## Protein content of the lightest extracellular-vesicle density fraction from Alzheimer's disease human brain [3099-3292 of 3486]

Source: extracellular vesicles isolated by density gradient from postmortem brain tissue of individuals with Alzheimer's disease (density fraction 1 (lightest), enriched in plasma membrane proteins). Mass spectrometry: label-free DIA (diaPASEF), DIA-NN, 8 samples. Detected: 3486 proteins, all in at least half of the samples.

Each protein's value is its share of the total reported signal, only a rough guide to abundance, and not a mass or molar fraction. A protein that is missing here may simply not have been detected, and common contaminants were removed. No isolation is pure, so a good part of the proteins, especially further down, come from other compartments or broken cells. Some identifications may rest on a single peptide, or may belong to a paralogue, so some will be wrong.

Aspartate--tRNA ligase, mitochondrial (DARS2) [Q6PI48]: 7.3 ppm, seen in 6 of 8; Exportin-4 (XPO4) [Q9C0E2]: 7.3 ppm, seen in 6 of 8; Tetraspanin-5 (TSPAN5) [P62079]: 7.3 ppm, seen in 6 of 8; Transient receptor potential cation channel subfamily M member 3 (TRPM3) [Q9HCF6]: 7.3 ppm, seen in 6 of 8; Microtubule-associated serine/threonine-protein kinase 3 (MAST3) [O60307]: 7.3 ppm, seen in 7 of 8; Protein O-glucosyltransferase 3 (POGLUT3) [Q7Z4H8]: 7.3 ppm, seen in 7 of 8; GDH/6PGL endoplasmic bifunctional protein (H6PD) [O95479]: 7.2 ppm, seen in 5 of 8; CCR4-NOT transcription complex subunit 9 (CNOT9) [Q92600]: 7.2 ppm, seen in 5 of 8.
NAD-dependent protein deacetylase sirtuin-1 (SIRT1) [Q96EB6]: 7.1 ppm, seen in 5 of 8; Cold-inducible RNA-binding protein (CIRBP) [Q14011]: 7.1 ppm, seen in 5 of 8; Chromogranin-A (CHGA) [P10645]: 7.1 ppm, seen in 4 of 8; Succinate--CoA ligase [ADP/GDP-forming] subunit alpha, mitochondrial (SUCLG1) [P53597]: 7.1 ppm, seen in 6 of 8; ATP synthase F(1) complex subunit epsilon, mitochondrial (ATP5F1E/ATP5F1EP2) [P56381]: 7.1 ppm, seen in 6 of 8; Autotaxin (ENPP2) [Q13822]: 7.1 ppm, seen in 6 of 8; Protein GPR107 (GPR107) [Q5VW38]: 7.1 ppm, seen in 6 of 8; Tumor necrosis factor alpha-induced protein 8-like protein 3 (TNFAIP8L3) [Q5GJ75]: 7.1 ppm, seen in 4 of 8.
Regulatory-associated protein of mTOR (RPTOR) [Q8N122]: 7.1 ppm, seen in 5 of 8; Importin-9 (IPO9) [Q96P70]: 7.1 ppm, seen in 4 of 8; Protein FAM171A2 (FAM171A2) [A8MVW0]: 7.1 ppm, seen in 6 of 8; 2-oxoisovalerate dehydrogenase subunit alpha, mitochondrial (BCKDHA) [P12694]: 7.1 ppm, seen in 4 of 8; Solute carrier family 35 member F1 (SLC35F1) [Q5T1Q4]: 7 ppm, seen in 5 of 8; UPF0598 protein C8orf82 (C8orf82) [Q6P1X6]: 7 ppm, seen in 4 of 8; Reticulon-4 receptor (RTN4R) [Q9BZR6]: 7 ppm, seen in 7 of 8; Metabotropic glutamate receptor 8 (GRM8) [O00222]: 7 ppm, seen in 7 of 8.
TBC1 domain family member 4 (TBC1D4) [O60343]: 7 ppm, seen in 4 of 8; Cytochrome c oxidase subunit 7A2, mitochondrial (COX7A2) [P14406]: 7 ppm, seen in 6 of 8; Cytoskeleton-associated protein 4 (CKAP4) [Q07065]: 7 ppm, seen in 5 of 8; Glutaredoxin-3 (GLRX3) [O76003]: 7 ppm, seen in 5 of 8; Phosphatidylinositol 4,5-bisphosphate 3-kinase catalytic subunit beta isoform (PIK3CB) [P42338]: 7 ppm, seen in 4 of 8; Myotubularin-related protein 12 (MTMR12) [Q9C0I1]: 7 ppm, seen in 6 of 8; Platelet glycoprotein 4 (CD36) [P16671]: 7 ppm, seen in 5 of 8; Heterogeneous nuclear ribonucleoprotein H (HNRNPH1/HNRNPF) [P31943]: 6.9 ppm, seen in 7 of 8.
Dihydroxyacetone phosphate acyltransferase (GNPAT) [O15228]: 6.9 ppm, seen in 4 of 8; Acetyl-coenzyme A transporter 1 (SLC33A1) [O00400]: 6.9 ppm, seen in 5 of 8; Eukaryotic translation initiation factor 3 subunit G (EIF3G) [O75821]: 6.9 ppm, seen in 5 of 8; BCAS3 microtubule associated cell migration factor (BCAS3) [Q9H6U6]: 6.9 ppm, seen in 5 of 8; Transmembrane emp24 domain-containing protein 5 (TMED5) [Q9Y3A6]: 6.8 ppm, seen in 5 of 8; Phospholipid transfer protein C2CD2L (C2CD2L) [O14523]: 6.8 ppm, seen in 4 of 8; NAD-dependent protein deacylase sirtuin-5, mitochondrial (SIRT5) [Q9NXA8]: 6.8 ppm, seen in 6 of 8; Ethanolaminephosphotransferase 1 (SELENOI) [Q9C0D9]: 6.8 ppm, seen in 6 of 8.
Carbonic anhydrase 3 (CA3) [P07451]: 6.8 ppm, seen in 7 of 8; Inactive phospholipase C-like protein 2 (PLCL2) [Q9UPR0]: 6.7 ppm, seen in 6 of 8; MAP7 domain-containing protein 2 (MAP7D2) [Q96T17]: 6.7 ppm, seen in 7 of 8; 26S proteasome non-ATPase regulatory subunit 8 (PSMD8) [P48556]: 6.7 ppm, seen in 6 of 8; Tropomodulin-1 (TMOD1) [P28289]: 6.7 ppm, seen in 4 of 8; E3 ubiquitin-protein ligase RNF130 (RNF130) [Q86XS8]: 6.7 ppm, seen in 6 of 8; Syndetin (VPS50) [Q96JG6]: 6.7 ppm, seen in 5 of 8; E3 ubiquitin-protein ligase UBR4 (UBR4) [Q5T4S7]: 6.7 ppm, seen in 6 of 8.
Membrane-bound glycerophospholipid O-acyltransferase 2 (MBOAT2) [Q6ZWT7]: 6.7 ppm, seen in 4 of 8; Lipopolysaccharide-binding protein (LBP) [P18428]: 6.7 ppm, seen in 5 of 8; Multidrug resistance-associated protein 1 (ABCC1) [P33527]: 6.7 ppm, seen in 5 of 8; Solute carrier family 35 member G2 (SLC35G2) [Q8TBE7]: 6.6 ppm, seen in 7 of 8; Huntingtin-interacting protein 1 (HIP1) [O00291]: 6.6 ppm, seen in 6 of 8; Solute carrier family 22 member 17 (SLC22A17) [Q8WUG5]: 6.6 ppm, seen in 4 of 8; SERPINE1 mRNA-binding protein 1 (SERBP1) [Q8NC51]: 6.6 ppm; WD repeat-containing protein 26 (WDR26) [Q9H7D7]: 6.6 ppm, seen in 6 of 8.
MAGUK p55 subfamily member 2 (MPP2) [Q14168]: 6.6 ppm, seen in 6 of 8; Chloride channel CLIC-like protein 1 (CLCC1) [Q96S66]: 6.6 ppm, seen in 5 of 8; Translation machinery-associated protein 7 (TMA7) [Q9Y2S6]: 6.6 ppm, seen in 5 of 8; Disco-interacting protein 2 homolog C (DIP2C) [Q9Y2E4]: 6.6 ppm, seen in 5 of 8; Bone morphogenetic protein receptor type-2 (BMPR2) [Q13873]: 6.6 ppm, seen in 4 of 8; Arginase-1 (ARG1) [P05089]: 6.5 ppm, seen in 6 of 8; Transmembrane protein 70, mitochondrial (TMEM70) [Q9BUB7]: 6.5 ppm, seen in 5 of 8; Geranylgeranyl transferase type-2 subunit alpha (RABGGTA) [Q92696]: 6.5 ppm, seen in 5 of 8.
Protein flightless-1 homolog (FLII) [Q13045]: 6.5 ppm, seen in 5 of 8; Dyslexia-associated protein KIAA0319-like protein (KIAA0319L) [Q8IZA0]: 6.5 ppm, seen in 7 of 8; Electrogenic aspartate/glutamate antiporter SLC25A13, mitochondrial (SLC25A13) [Q9UJS0]: 6.5 ppm, seen in 4 of 8; Neurobeachin (NBEA) [Q8NFP9]: 6.4 ppm, seen in 4 of 8; Vacuolar protein-sorting-associated protein 25 (VPS25) [Q9BRG1]: 6.4 ppm, seen in 4 of 8; Dipeptidyl peptidase 1 (CTSC) [P53634]: 6.4 ppm, seen in 5 of 8; PDZ domain-containing protein 11 (PDZD11) [Q5EBL8]: 6.4 ppm, seen in 5 of 8; Eukaryotic translation initiation factor 4 gamma 2 (EIF4G2) [P78344]: 6.4 ppm, seen in 4 of 8.
DNA-directed RNA polymerase II subunit GRINL1A (POLR2M) [P0CAP2]: 6.4 ppm, seen in 6 of 8; Inositol 1,4,5-trisphosphate-gated calcium channel ITPR1 (ITPR1) [Q14643]: 6.3 ppm, seen in 5 of 8; Golgi reassembly-stacking protein 2 (GORASP2) [Q9H8Y8]: 6.3 ppm, seen in 4 of 8; Bile salt export pump (ABCB11/ABCB1) [O95342]: 6.3 ppm, seen in 6 of 8; GPI-anchor transamidase component PIGT (PIGT) [Q969N2]: 6.3 ppm, seen in 4 of 8; Serine/threonine-protein kinase BRSK2 (BRSK2) [Q8IWQ3]: 6.3 ppm, seen in 6 of 8; Scavenger receptor cysteine-rich type 1 protein M130 (CD163) [Q86VB7]: 6.3 ppm, seen in 5 of 8; Ubiquitin carboxyl-terminal hydrolase 12 (USP12) [O75317]: 6.3 ppm, seen in 7 of 8.
NHL repeat-containing protein 2 (NHLRC2) [Q8NBF2]: 6.3 ppm, seen in 6 of 8; Transportin-2 (TNPO2) [O14787]: 6.3 ppm, seen in 4 of 8; Long-chain-fatty-acid--CoA ligase ACSBG1 (ACSBG1) [Q96GR2]: 6.2 ppm, seen in 5 of 8; Cyclin-dependent kinase 16 (CDK16/CDK18) [Q00536]: 6.2 ppm, seen in 5 of 8; Protein mono-ADP-ribosyltransferase PARP4 (PARP4) [Q9UKK3]: 6.2 ppm, seen in 6 of 8; Voltage-gated hydrogen channel 1 (HVCN1) [Q96D96]: 6.2 ppm, seen in 5 of 8; NudC domain-containing protein 2 (NUDCD2) [Q8WVJ2]: 6.2 ppm, seen in 4 of 8; Large ribosomal subunit protein uL2 (RPL8) [P62917]: 6.2 ppm, seen in 7 of 8.
Importin subunit alpha-4 (KPNA3) [O00505]: 6.2 ppm, seen in 4 of 8; Large proline-rich protein BAG6 (BAG6) [P46379]: 6.2 ppm, seen in 5 of 8; Prefoldin subunit 5 (PFDN5) [Q99471]: 6.2 ppm, seen in 6 of 8; Carnitine O-palmitoyltransferase 2, mitochondrial (CPT2) [P23786]: 6.2 ppm, seen in 5 of 8; Vacuolar protein sorting-associated protein 33B (VPS33B) [Q9H267]: 6.2 ppm, seen in 6 of 8; Sedoheptulokinase (SHPK) [Q9UHJ6]: 6.1 ppm, seen in 7 of 8; Leucine-rich repeat transmembrane neuronal protein 2 (LRRTM2) [O43300]: 6.1 ppm, seen in 7 of 8; Clathrin interactor 1 (CLINT1) [Q14677]: 6.1 ppm, seen in 5 of 8.
Transmembrane protein 120A (TMEM120A) [Q9BXJ8]: 6.1 ppm, seen in 6 of 8; Protein 4.2 (EPB42) [P16452]: 6.1 ppm, seen in 6 of 8; Reticulophagy regulator 3 (RETREG3) [Q86VR2]: 6.1 ppm, seen in 5 of 8; LIM and senescent cell antigen-like-containing domain protein 1 (LIMS1) [P48059]: 6.1 ppm, seen in 4 of 8; Neutrophil gelatinase-associated lipocalin (LCN2) [P80188]: 6.1 ppm, seen in 4 of 8; PDZ and LIM domain protein 3 (PDLIM3) [Q53GG5]: 6.1 ppm, seen in 7 of 8; mRNA export factor RAE1 (RAE1) [P78406]: 6.1 ppm, seen in 4 of 8; Noelin-3 (OLFM3) [Q96PB7]: 6.1 ppm, seen in 4 of 8.
GDNF family receptor alpha-2 (GFRA2) [O00451]: 6 ppm, seen in 7 of 8; Protein numb homolog (NUMB) [P49757]: 6 ppm; Podocalyxin (PODXL) [O00592]: 6 ppm, seen in 5 of 8; Leucine-rich repeats and immunoglobulin-like domains protein 1 (LRIG1) [Q96JA1]: 6 ppm, seen in 6 of 8; Disco-interacting protein 2 homolog A (DIP2A) [Q14689]: 5.9 ppm, seen in 4 of 8; Phosducin-like protein 3 (PDCL3) [Q9H2J4]: 5.9 ppm, seen in 4 of 8; VPS35 endosomal protein-sorting factor-like (VPS35L) [Q7Z3J2]: 5.9 ppm, seen in 6 of 8; Sorting nexin-27 (SNX27) [Q96L92]: 5.9 ppm, seen in 5 of 8.
Eukaryotic translation initiation factor 4H (EIF4H) [Q15056]: 5.9 ppm, seen in 4 of 8; Myosin light chain 1/3, skeletal muscle isoform (MYL1/MYL3) [P05976]: 5.9 ppm, seen in 7 of 8; Volume-regulated anion channel subunit LRRC8D (LRRC8D) [Q7L1W4]: 5.9 ppm; WD repeat and SOCS box-containing protein 2 (WSB2) [Q9NYS7]: 5.9 ppm, seen in 4 of 8; Dedicator of cytokinesis protein 1 (DOCK1) [Q14185]: 5.9 ppm, seen in 4 of 8; Guanylate cyclase soluble subunit alpha-2 (GUCY1A2) [P33402]: 5.9 ppm, seen in 4 of 8; m7GpppX diphosphatase (DCPS) [Q96C86]: 5.9 ppm, seen in 7 of 8; Transmembrane channel-like protein 7 (TMC7) [Q7Z402]: 5.9 ppm, seen in 4 of 8.
PEST proteolytic signal-containing nuclear protein (PCNP) [Q8WW12]: 5.9 ppm; Transmembrane 9 superfamily member 2 (TM9SF2) [Q99805]: 5.9 ppm, seen in 4 of 8; WD repeat-containing protein 47 (WDR47) [O94967]: 5.9 ppm, seen in 5 of 8; Adenylosuccinate synthetase isozyme 1 (ADSS1) [Q8N142]: 5.8 ppm, seen in 6 of 8; Vesicle-associated membrane protein 7 (VAMP7) [P51809]: 5.8 ppm, seen in 4 of 8; X-ray repair cross-complementing protein 5 (XRCC5) [P13010]: 5.7 ppm, seen in 5 of 8; Calpastatin (CAST) [P20810]: 5.7 ppm, seen in 7 of 8; Glutamate--cysteine ligase regulatory subunit (GCLM) [P48507]: 5.7 ppm, seen in 4 of 8.
LYR motif-containing protein 4 (LYRM4) [Q9HD34]: 5.7 ppm, seen in 7 of 8; Phospholipid phosphatase-related protein type 1 (PLPPR1) [Q8TBJ4]: 5.7 ppm, seen in 6 of 8; Microfibril-associated glycoprotein 4 (MFAP4) [P55083]: 5.7 ppm, seen in 5 of 8; Uridine 5'-monophosphate synthase (UMPS) [P11172]: 5.7 ppm, seen in 4 of 8; Lactotransferrin (LTF) [P02788]: 5.6 ppm, seen in 4 of 8; Selenide, water dikinase 1 (SEPHS1) [P49903]: 5.5 ppm, seen in 6 of 8; Adenylate cyclase type 8 (ADCY8) [P40145]: 5.5 ppm, seen in 6 of 8; Trans-Golgi network integral membrane protein 2 (TGOLN2) [O43493]: 5.5 ppm, seen in 7 of 8.
Mitochondrial Rho GTPase 1 (RHOT1) [Q8IXI2]: 5.5 ppm, seen in 4 of 8; Glutamine--tRNA ligase (QARS1) [P47897]: 5.5 ppm, seen in 6 of 8; D-ribitol-5-phosphate cytidylyltransferase (CRPPA) [A4D126]: 5.5 ppm, seen in 6 of 8; Copper homeostasis protein cutC homolog (CUTC) [Q9NTM9]: 5.5 ppm, seen in 5 of 8; DnaJ homolog subfamily C member 16 (DNAJC16) [Q9Y2G8]: 5.4 ppm, seen in 4 of 8; Tetraspanin-13 (TSPAN13) [O95857]: 5.4 ppm, seen in 5 of 8; PRA1 family protein 2 (PRAF2) [O60831]: 5.4 ppm, seen in 4 of 8; HLA class II histocompatibility antigen, DP alpha 1 chain (HLA-DPA1) [P20036]: 5.4 ppm, seen in 4 of 8.
Phospholipid-transporting ATPase ABCA1 (ABCA1) [O95477]: 5.4 ppm, seen in 7 of 8; Transmembrane protein 94 (TMEM94) [Q12767]: 5.4 ppm, seen in 5 of 8; Proteasome subunit beta type-10 (PSMB10) [P40306]: 5.4 ppm, seen in 6 of 8; GTP cyclohydrolase 1 feedback regulatory protein (GCHFR) [P30047]: 5.4 ppm, seen in 6 of 8; Host cell factor 1 (HCFC1) [P51610]: 5.4 ppm, seen in 4 of 8; Large ribosomal subunit protein uL24 (RPL26) [P61254]: 5.4 ppm, seen in 7 of 8; BolA-like protein 2 (BOLA2) [Q9H3K6]: 5.4 ppm, seen in 7 of 8; Agrin (AGRN) [O00468]: 5.3 ppm, seen in 6 of 8.
Pyrroline-5-carboxylate reductase 3 (PYCR3) [Q53H96]: 5.3 ppm, seen in 4 of 8; Leucine-rich repeat transmembrane neuronal protein 1 (LRRTM1) [Q86UE6]: 5.3 ppm, seen in 4 of 8; Sarcoplasmic/endoplasmic reticulum calcium ATPase 1 (ATP2A1/ATP2A2) [O14983]: 5.3 ppm, seen in 5 of 8; CXXC motif containing zinc binding protein (CZIB) [Q9NWV4]: 5.3 ppm, seen in 5 of 8; Plastin-1 (PLS1) [Q14651]: 5.3 ppm, seen in 5 of 8; Adenylate cyclase type 5 (ADCY5) [O95622]: 5.2 ppm, seen in 5 of 8; Leptin receptor overlapping transcript-like 1 (LEPROTL1) [O95214]: 5.2 ppm, seen in 6 of 8; Translational activator of cytochrome c oxidase 1 (TACO1) [Q9BSH4]: 5.2 ppm, seen in 4 of 8.
D-2-hydroxyglutarate dehydrogenase, mitochondrial (D2HGDH) [Q8N465]: 5.2 ppm, seen in 4 of 8; Neurofilament heavy polypeptide (NEFH) [P12036]: 5.2 ppm, seen in 5 of 8; Katanin p60 ATPase-containing subunit A-like 1 (KATNAL1) [Q9BW62]: 5.1 ppm, seen in 6 of 8; Laminin subunit alpha-2 (LAMA2) [P24043]: 5.1 ppm, seen in 6 of 8; Heterogeneous nuclear ribonucleoprotein D-like (HNRNPDL) [O14979]: 5.1 ppm, seen in 4 of 8; Y-box-binding protein 1 (YBX1) [P67809]: 5.1 ppm, seen in 7 of 8; Echinoderm microtubule-associated protein-like 6 (EML6) [Q6ZMW3]: 5.1 ppm, seen in 4 of 8; Stomatin-like protein 2, mitochondrial (STOML2) [Q9UJZ1]: 5 ppm, seen in 5 of 8.
Oxaloacetate tautomerase FAHD1, mitochondrial (FAHD1) [Q6P587]: 5 ppm, seen in 4 of 8; Parathymosin (PTMS) [P20962]: 5 ppm, seen in 6 of 8; Vacuolar protein sorting-associated protein 33A (VPS33A) [Q96AX1]: 4.9 ppm, seen in 5 of 8; Putative small nuclear ribonucleoprotein G-like protein 15 (SNRPGP15/SNRPG) [A8MWD9]: 4.9 ppm, seen in 4 of 8; Complement factor B (CFB) [P00751]: 4.9 ppm, seen in 7 of 8; Cleavage stimulation factor subunit 3 (CSTF3) [Q12996]: 4.9 ppm, seen in 6 of 8; Small conductance calcium-activated potassium channel protein 2 (KCNN2) [Q9H2S1]: 4.9 ppm, seen in 4 of 8; Vacuolar protein sorting-associated protein 16 homolog (VPS16) [Q9H269]: 4.8 ppm, seen in 4 of 8.
Copper chaperone for superoxide dismutase (CCS) [O14618]: 4.8 ppm, seen in 4 of 8; Pleckstrin homology domain-containing family O member 2 (PLEKHO2) [Q8TD55]: 4.8 ppm, seen in 4 of 8; Frizzled-7 (FZD7) [O75084]: 4.8 ppm, seen in 5 of 8; Protein Niban 1 (NIBAN1) [Q9BZQ8]: 4.8 ppm, seen in 6 of 8; SPRY domain-containing protein 7 (SPRYD7) [Q5W111]: 4.8 ppm, seen in 5 of 8; Metalloreductase STEAP2 (STEAP2) [Q8NFT2]: 4.8 ppm, seen in 5 of 8; Glycerol kinase (GK) [P32189]: 4.8 ppm, seen in 4 of 8; Hereditary hemochromatosis protein (HFE) [Q30201]: 4.8 ppm, seen in 5 of 8.
Heterochromatin protein 1-binding protein 3 (HP1BP3) [Q5SSJ5]: 4.8 ppm, seen in 4 of 8; HLA class II histocompatibility antigen gamma chain (CD74) [P04233]: 4.8 ppm, seen in 5 of 8; Protocadherin-10 (PCDH10) [Q9P2E7]: 4.7 ppm, seen in 5 of 8; CTP synthase 1 (CTPS1) [P17812]: 4.7 ppm, seen in 6 of 8; Glycogen [starch] synthase, muscle (GYS1) [P13807]: 4.7 ppm, seen in 5 of 8; Protein transport protein Sec23A (SEC23A) [Q15436]: 4.7 ppm, seen in 4 of 8; Serine hydroxymethyltransferase, mitochondrial (SHMT2) [P34897]: 4.7 ppm, seen in 5 of 8; Serine/threonine-protein kinase TAO1 (TAOK1) [Q7L7X3]: 4.6 ppm, seen in 4 of 8.
Mitogen-activated protein kinase kinase kinase kinase 3 (MAP4K3) [Q8IVH8]: 4.6 ppm, seen in 4 of 8; Tetraspanin-4 (TSPAN4) [O14817]: 4.6 ppm, seen in 7 of 8.